== CSNK1G2 Casein kinase I isoform gamma-2 in Homo sapiens ==

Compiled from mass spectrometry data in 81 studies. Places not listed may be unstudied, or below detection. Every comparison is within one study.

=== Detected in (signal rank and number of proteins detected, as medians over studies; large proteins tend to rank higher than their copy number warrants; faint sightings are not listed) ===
- prefrontal cortex  #3100 of 8500 (1 study)
- LNCaP cells  #3300 of 8800 (1 study)
- NCI-H660 cells  #3500 of 9500 (1 study)
- ARPE-19 cells  #3600 of 8300 (1 study)
- Ishikawa cells  #3300 of 6800 (1 study)
- HEK293 cells  #3700 of 8700 (5 studies, 3100 to 6700)
- pancreatic tumor  #3600 of 7600 (1 study)
- PC-3 cells  #4000 of 9000 (1 study)
- TEX cells  #3500 of 6800 (1 study)
- BT-20 cells  #3800 of 8100 (1 study)
- temporal cortex  #3100 of 5300 (1 study)
- ovarian tumor  #4100 of 8900 (1 study)
- MM.1S cells  #3600 of 6800 (3 studies, 3600 to 3900)
- AsPC-1 cells  #3600 of 6700 (1 study)
- blood neutrophils  #3100 of 5000 (1 study)
- skin tumor  #3600 of 6500 (1 study)
- sperm  #3700 of 6800 (2 studies, 3000 to 4400)
- OECM-1 cells  #3600 of 6700 (1 study)
- CA1 region of hippocampus  #3300 of 5300 (1 study)
- BE(2)-C cells  #3900 of 7400 (1 study)
- breast tumor  #3100 of 4600 (1 study)
- hippocampus  #3400 of 5300 (1 study)
- colorectal tumor  #4200 of 8000 (2 studies, 3100 to 5200)
- kidney tubulointerstitium  #3800 of 6800 (1 study)
- colon cancer cells  #3700 of 6100 (1 study)
- MV4-11 cells  #3800 of 6700 (3 studies, 2200 to 6600)
- iPSC-derived microglia  #3800 of 6500 (1 study)
- SEM cells  #4300 of 8100 (1 study)
- K562 cells  #4000 of 6900 (3 studies, 3000 to 4400)
- EOL-1 cells  #3700 of 5900 (1 study)
- perirhinal cortex  #3400 of 4900 (1 study)
- RS4;11 cells  #3700 of 5800 (1 study)
- adrenal gland  #4200 of 6900 (2 studies, 3900 to 4500)
- NCI-H929 cells  #4700 of 8500 (1 study)
- Huh7 cells  #4500 of 7400 (1 study)
- iPSC-derived cardiomyocytes  #4300 of 6500 (3 studies, 3500 to 7200)
- leukemic stem/progenitor cells  #4700 of 7800 (1 study)
- VL-17A cells  #4200 of 6100 (1 study)
- JJN-3 cells  #4900 of 8400 (1 study)
- HMy2.C1R cells  #4700 of 7700 (1 study)
- Jurkat cells  #4800 of 8100 (2 studies, 4600 to 5100)
- SH-SY5Y cells  #4700 of 7300 (2 studies, 4400 to 4900)
- mobilized peripheral blood CD34+ cells  #5100 of 8300 (1 study)
- HCT116 cells  #5500 of 9600 (2 studies, 5100 to 5800)
- induced pluripotent stem cells  #5300 of 8800 (2 studies, 5200 to 5400)
- HEK293T cells  #4900 of 7500 (4 studies, 3900 to 6500)
- retinal pigment epithelium  #4800 of 7100 (1 study)
- 22Rv1 cells  #5000 of 7300 (1 study)
- MOLM-13 cells  #5300 of 7600 (2 studies, 4100 to 6500)
- 1321N1 cells  #6400 of 11000 (1 study)
- SK-MEL-28 cells  #7000 of 11000 (1 study)
- Merkel cell carcinoma xenograft tumor (Homo sapiens with Mus musculus)  #7300 of 11000 (1 study)

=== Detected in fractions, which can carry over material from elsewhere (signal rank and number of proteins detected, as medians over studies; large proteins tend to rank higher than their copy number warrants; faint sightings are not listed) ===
- HEK293T cells, lysosomes  #430 of 2700 (1 study)
- NBL-S cells, plasma membrane  #1300 of 4800 (1 study)

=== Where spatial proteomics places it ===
- plasma membrane (UniProt gives cytoplasm and cell cortex)  MRC-5 cells, HFFF2 cells, fibroblasts, THP-1 cells

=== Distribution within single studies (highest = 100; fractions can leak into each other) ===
- SUM185PE cells 100, MDA-MB-453 cells 86, BT-549 cells 81, MDA-MB-231 cells 68, down to HCC1937 cells 52
- fractions of MDA-MB-231 cells: large extracellular vesicles 100, small extracellular vesicles 43, blebbisomes 32, motile vesicles 30

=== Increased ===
- ATP5PD knockout vs wild type [human HEK293T cells]: 1.6-fold (n=3)
- day 10 of neuronal differentiation vs undifferentiated iPSCs [human KOLF2.1J iPSCs differentiated into neurons in culture]: 2.2-fold (n=5)
- day 14 of neuronal differentiation vs undifferentiated iPSCs [human KOLF2.1J iPSCs differentiated into neurons in culture]: 3.3-fold (n=5)
- day 21 of neuronal differentiation vs undifferentiated iPSCs [human KOLF2.1J iPSCs differentiated into neurons in culture]: 3.4-fold (n=5)
- day 28 of neuronal differentiation vs undifferentiated iPSCs [human KOLF2.1J iPSCs differentiated into neurons in culture]: 3.8-fold (n=5)
- MYLIP knockdown vs non-targeting control [lysosomes isolated by Lyso-IP from human K562 CRISPRi cells (total lysosomal extract)]: 1.4-fold (n=3)
- day 15 of differentiation vs day 0, wild type [human LUHMES cells differentiated towards neurons in culture]: 2.9-fold (n=3)
- retinoic acid in 10% FBS for 6 days vs undifferentiated [human SH-SY5Y neuroblastoma cells]: 1.8-fold (n=3)
- MPP8 knockout vs non-targeting control [human SK-N-BE2 neuroblastoma cells expressing Cas9]: quantified only in MPP8 knockout (n=3)
- 100 mM ethanol for 48 h vs untreated [human VL-17A cells (HepG2 derivative overexpressing alcohol dehydrogenase and CYP2E1)]: 1.6-fold (n=5)

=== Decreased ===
- SARS-CoV-2 infection vs mock [primary human brain astrocytes cultured from healthy cortical tissue]: 1.3-fold (n=3)
- DZNep vs vehicle, mock-infected [primary normal human bronchial epithelial cells (NHBE) grown in culture]: 1.8-fold (n=6)
- KRAS G12D vs wild-type KRAS expression [human HEK293 Flp-In T-REx cells with tetracycline-induced KRAS-APEX2 fusion]: 1.9-fold (n=3)
- chronic heat stress 39 °C for 4 days vs 37 °C, Hsp90α knockout [human HEK293T cells]: 1.5-fold (n=3)
- NDUFB10 knockout vs wild type [human HEK293T cells]: 1.6-fold (n=3)
- MARCHF6 knockout vs non-targeting control [human HEK293T cells]: 1.6-fold (n=3)
- day 18 vs day 0 of neuronal induction, 2D culture [human ReNcell neural stem cells differentiated into neurons]: 1.4-fold (n=2)
- 10 µM TCBPS vs DMSO (8 days) [in vitro differentiated human SGBS adipocytes]: 1.7-fold (n=4)

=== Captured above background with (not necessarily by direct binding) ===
- Kir2.1 wild-type BioID vs transmembrane control BioID [BirA*-FLAG bait BioID streptavidin pull-downs from human Flp-In T-REx 293 cells]: quantified only in Kir2.1 WT (n=3)
- miniTurbo-CSNK1G2 (30 min biotin) vs miniTurbo-V5 alone (60 min biotin) [streptavidin pull-downs from human HEK293T cells]: quantified only in CK1γ2 bait (n=3)
- with hydroxylamine vs without hydroxylamine [acyl-biotin exchange pull-downs from human HEK293T cells]: quantified only in with hydroxylamine (n=2)
- 1 µM XO44 probe vs no probe (DMSO only) [XO44 probe pull-downs from human MV4-11 cells]: quantified only in Probe only (n=2)

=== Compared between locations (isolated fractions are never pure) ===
- microsomes vs cell lysate [human HEK293T cells expressing cleavable epitope-tagged REEP5]: 1.4-fold higher (n=3)
- 30,000 g pellet vs 10,000 g pellet [extracellular vesicles from conditioned medium of human Jurkat cells]: 1.8-fold higher (n=3)
- 100,000 g pellet vs 10,000 g pellet [extracellular vesicles from conditioned medium of human Jurkat cells]: 2.5-fold higher (n=3)

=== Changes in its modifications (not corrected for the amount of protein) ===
- S32 phosphorylation (P78368): 10% serum (10 min) vs untreated [human ML-1 cells]: 4.7-fold higher (n=4)